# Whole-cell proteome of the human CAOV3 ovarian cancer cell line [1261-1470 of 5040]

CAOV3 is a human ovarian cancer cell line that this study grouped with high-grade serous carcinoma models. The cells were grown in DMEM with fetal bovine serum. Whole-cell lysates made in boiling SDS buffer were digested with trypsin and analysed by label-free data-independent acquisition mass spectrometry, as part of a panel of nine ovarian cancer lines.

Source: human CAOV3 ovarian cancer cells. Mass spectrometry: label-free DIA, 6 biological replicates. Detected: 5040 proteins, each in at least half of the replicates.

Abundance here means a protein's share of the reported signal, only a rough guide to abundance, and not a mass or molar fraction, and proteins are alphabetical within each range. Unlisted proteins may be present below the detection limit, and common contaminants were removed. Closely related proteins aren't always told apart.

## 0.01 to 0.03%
Actin-like protein 6A (ACTL6A); Alpha-adducin (ADD1); Alkyldihydroxyacetonephosphate synthase, peroxisomal (AGPS); Agrin (AGRN); A-kinase anchor protein 10, mitochondrial (AKAP10); Delta-1-pyrroline-5-carboxylate dehydrogenase, mitochondrial (ALDH4A1); Acidic leucine-rich nuclear phosphoprotein 32 family member E (ANP32E); Annexin A8 (ANXA8/ANXA8L1); Apolipoprotein E (APOE); ADP-ribosylation factor-like protein 1 (ARL1); PRA1 family protein 3 (ARL6IP5); Actin-related protein 2/3 complex subunit 3 (ARPC3); Ubiquitin-like-conjugating enzyme ATG3 (ATG3); V-type proton ATPase subunit d 1 (ATP6V0D1); Ataxin-10 (ATXN10); 2-oxoisovalerate dehydrogenase subunit beta, mitochondrial (BCKDHB); Golgi-resident adenosine 3',5'-bisphosphate 3'-phosphatase (BPNT2).
Cell division cycle and apoptosis regulator protein 1 (CCAR1); Translation initiation factor eIF2 assembly protein (CDC123); Cell division control protein 42 homolog (CDC42); CUB domain-containing protein 1 (CDCP1); Cadherin-1 (CDH1); Cyclin-dependent kinase 2 (CDK2); Calponin-2 (CNN2); Calponin-3 (CNN3); 2',3'-cyclic-nucleotide 3'-phosphodiesterase (CNP); Procollagen galactosyltransferase 1 (COLGALT1); COP9 signalosome complex subunit 4 (COPS4); COP9 signalosome complex subunit 6 (COPS6); Coatomer subunit zeta-1 (COPZ1); Copine-1 (CPNE1); Carnitine O-palmitoyltransferase 2, mitochondrial (CPT2); Casein kinase I isoform alpha (CSNK1A1); Cysteine and glycine-rich protein 1 (CSRP1).
Cancer/testis antigen family 45 member A8 (CT45A8/CT45A9/CT45A2); C-terminal-binding protein 1 (CTBP1); Catenin alpha-2 (CTNNA2/CTNNA1); Cullin-1 (CUL1); CWF19-like protein 1 (CWF19L1); CYFIP-related Rac1 interactor B (CYRIB); ATP-dependent RNA helicase DDX19A (DDX19A/DDX19B); ATP-dependent RNA helicase DDX42 (DDX42); Dihydrolipoyl dehydrogenase, mitochondrial (DLD); Scavenger receptor cysteine-rich domain-containing protein DMBT1 (DMBT1); DnaJ homolog subfamily C member 2 (DNAJC2); DnaJ homolog subfamily C member 8 (DNAJC8); DnaJ homolog subfamily C member 9 (DNAJC9); Aspartyl aminopeptidase (DNPEP); Dihydropyrimidinase-related protein 2 (DPYSL2); Dihydropyrimidinase-related protein 5 (DPYSL5); Eukaryotic translation elongation factor 1 epsilon-1 (EEF1E1).
Eukaryotic translation initiation factor 2A (EIF2A); Translation initiation factor eIF2B subunit alpha (EIF2B1); Translation initiation factor eIF2B subunit gamma (EIF2B3); Eukaryotic translation initiation factor 3 subunit M (EIF3M); Eukaryotic translation initiation factor 4B (EIF4B); Eukaryotic translation initiation factor 5 (EIF5); Zinc phosphodiesterase ELAC protein 2 (ELAC2); ER membrane protein complex subunit 1 (EMC1); Emerin (EMD); Ribosomal RNA small subunit methyltransferase NEP1 (EMG1); Alpha-endosulfine (ENSA); Endoplasmic reticulum aminopeptidase 1 (ERAP1); Endoplasmic reticulum-Golgi intermediate compartment protein 1 (ERGIC1); Fumarylacetoacetase (FAH); Phenylalanine--tRNA ligase alpha subunit (FARSA); Fructose-1,6-bisphosphatase 1 (FBP1); Farnesyl pyrophosphate synthase (FDPS).
Glycine cleavage system H protein, mitochondrial (GCSH); Golgin subfamily B member 1 (GOLGB1); Retinoic acid-induced protein 3 (GPRC5A); Glutathione peroxidase 1 (GPX1); Probable glutathione peroxidase 8 (GPX8); Glyoxylate reductase/hydroxypyruvate reductase (GRHPR); Gasdermin-D (GSDMD); Glutathione synthetase (GSS); Glycogenin-1 (GYG1); Glycogen [starch] synthase, muscle (GYS1); Histone H1.10 (H1-10); Probable E3 ubiquitin-protein ligase HERC4 (HERC4); Protein HEXIM1 (HEXIM1); Heterogeneous nuclear ribonucleoprotein F (HNRNPF); Protein HTATIP2 (HTATIP2); Isocitrate dehydrogenase [NAD] subunit beta, mitochondrial (IDH3B); Inositol monophosphatase 1 (IMPA1).
Inositol monophosphatase 2 (IMPA2); Importin-5 (IPO5); Integrin beta-4 (ITGB4); Inosine triphosphate pyrophosphatase (ITPA); Junction plakoglobin (JUP); Kelch repeat and BTB domain-containing protein 4 (KBTBD4); Dyslexia-associated protein KIAA0319-like protein (KIAA0319L); Kinesin-like protein KIF23 (KIF23); Importin subunit alpha-7 (KPNA6); KRR1 small subunit processome component homolog (KRR1); LIM domain and actin-binding protein 1 (LIMA1); Lipolysis-stimulated lipoprotein receptor (LSR); Cation-dependent mannose-6-phosphate receptor (M6PR); m-AAA protease-interacting protein 1, mitochondrial (MAIP1); Mitogen-activated protein kinase 3 (MAPK3); Matrin-3 (MATR3); MOB-like protein phocein (MOB4).
Helicase MOV-10 (MOV10); Large ribosomal subunit protein uL18m (MRPL18); Large ribosomal subunit protein bL19m (MRPL19); Large ribosomal subunit protein mL41 (MRPL41); Large ribosomal subunit protein mL45 (MRPL45); Large ribosomal subunit protein mL62 (MRPL58); Small ribosomal subunit protein mS23 (MRPS23); mRNA turnover protein 4 homolog (MRTO4); Metastasis-associated protein MTA2 (MTA2); Myosin light chain 6B (MYL6B); Nucleosome assembly protein 1-like 4 (NAP1L4); Alpha-soluble NSF attachment protein (NAPA); RNA cytidine acetyltransferase (NAT10); Nuclear cap-binding protein subunit 1 (NCBP1); NADH dehydrogenase [ubiquinone] 1 alpha subcomplex subunit 13 (NDUFA13); NADH dehydrogenase [ubiquinone] 1 alpha subcomplex subunit 2 (NDUFA2); NADH dehydrogenase [ubiquinone] 1 alpha subcomplex subunit 9, mitochondrial (NDUFA9).
NADH dehydrogenase [ubiquinone] 1 beta subcomplex subunit 4 (NDUFB4); NADH dehydrogenase [ubiquinone] 1 beta subcomplex subunit 9 (NDUFB9); Sialidase-1 (NEU1); Nipped-B-like protein (NIPBL); Nucleolar protein 3 (NOL3); Nuclear pore complex protein Nup107 (NUP107); Nuclear pore complex protein Nup85 (NUP85); OCIA domain-containing protein 2 (OCIAD2); 5-oxoprolinase (OPLAH); Protein kinase C and casein kinase substrate in neurons protein 3 (PACSIN3); Platelet-activating factor acetylhydrolase IB subunit beta (PAFAH1B1); Lymphokine-activated killer T-cell-originated protein kinase (PBK); Pre-B-cell leukemia transcription factor-interacting protein 1 (PBXIP1); Pyruvate carboxylase, mitochondrial (PC); Prefoldin subunit 1 (PFDN1); ATP-dependent 6-phosphofructokinase, muscle type (PFKM); Phosphatidylinositol 4-phosphate 3-kinase C2 domain-containing subunit alpha (PIK3C2A).
Phosphatidylinositol transfer protein beta isoform (PITPNB); Pyridoxal phosphate homeostasis protein (PLPBP); Protein PML (PML); Polyribonucleotide nucleotidyltransferase 1, mitochondrial (PNPT1); Amidophosphoribosyltransferase (PPAT); Protein phosphatase 1 regulatory subunit 14B (PPP1R14B); Guanine nucleotide-exchange factor SEC12 (PREB); Prosaposin (PSAP); Proteasome subunit beta type-2 (PSMB2); 26S proteasome non-ATPase regulatory subunit 10 (PSMD10); 26S proteasome non-ATPase regulatory subunit 12 (PSMD12); Tyrosine-protein phosphatase non-receptor type 11 (PTPN11); Apoptosis-associated speck-like protein containing a CARD (PYCARD); RNA-binding protein 8A (RBM8A); E3 ubiquitin-protein ligase RBX1 (RBX1); Protein RER1 (RER1); Oligoribonuclease, mitochondrial (REXO2).
Ribonuclease T2 (RNASET2); Large ribosomal subunit protein eL42 (RPL36A); Ras-related GTP-binding protein A (RRAGA); Ribosomal L1 domain-containing protein 1 (RSL1D1); Reticulon-3 (RTN3); RUN and FYVE domain-containing protein 1 (RUFY1); Scaffold attachment factor B1 (SAFB); Scaffold attachment factor B2 (SAFB2); Protein SEC13 homolog (SEC13); Splicing factor 3A subunit 1 (SF3A1); Shootin-1 (SHTN1); Sodium-coupled neutral amino acid symporter 2 (SLC38A2); SWI/SNF-related matrix-associated actin-dependent regulator of chromatin subfamily A member 5 (SMARCA5); Structural maintenance of chromosomes protein 3 (SMC3); U1 small nuclear ribonucleoprotein A (SNRPA); Sorting nexin-4 (SNX4); Signal peptidase complex subunit 2 (SPCS2).
Signal peptidase complex subunit 3 (SPCS3); Spondin-1 (SPON1); SPRY domain-containing protein 4 (SPRYD4); Signal transducer and activator of transcription 3 (STAT3); Syntaxin-4 (STX4); Succinate--CoA ligase [GDP-forming] subunit beta, mitochondrial (SUCLG2); Transcription elongation factor SPT5 (SUPT5H); Transgelin (TAGLN); Tubulin-specific chaperone A (TBCA); Tubulin-specific chaperone C (TBCC); FAST kinase domain-containing protein 4 (TBRG4); Transcription elongation regulator 1 (TCERG1); Ribosome quality control complex subunit TCF25 (TCF25); Tight junction protein 1 (TJP1); Transmembrane emp24 domain-containing protein 4 (TMED4); Transmembrane protein 126A (TMEM126A); Mitochondrial import receptor subunit TOM22 homolog (TOMM22).
DNA topoisomerase 1 (TOP1); E3 ubiquitin/ISG15 ligase TRIM25 (TRIM25); Tripartite motif-containing protein 29 (TRIM29); Pachytene checkpoint protein 2 homolog (TRIP13); Tubulin--tyrosine ligase-like protein 12 (TTLL12); SUMO-activating enzyme subunit 2 (UBA2); Ubiquitin conjugation factor E4 A (UBE4A); E3 ubiquitin-protein ligase UBR4 (UBR4); Protein unc-45 homolog A (UNC45A); General vesicular transport factor p115 (USO1); Ubiquitin carboxyl-terminal hydrolase 11 (USP11); Ubiquitin carboxyl-terminal hydrolase 9X (USP9X); Vacuolar protein sorting-associated protein 51 homolog (VPS51); Actin-binding protein WASF2 (WASF2); WD repeat-containing protein 18 (WDR18); WD repeat-containing protein 43 (WDR43); Xaa-Pro aminopeptidase 3 (XPNPEP3).
Exportin-1 (XPO1); 5'-3' exoribonuclease 2 (XRN2); YTH domain-containing family protein 3 (YTHDF3); Zinc finger CCCH domain-containing protein 18 (ZC3H18); Zinc finger CCCH-type antiviral protein 1 (ZC3HAV1); Protein ZNRD2 (ZNRD2).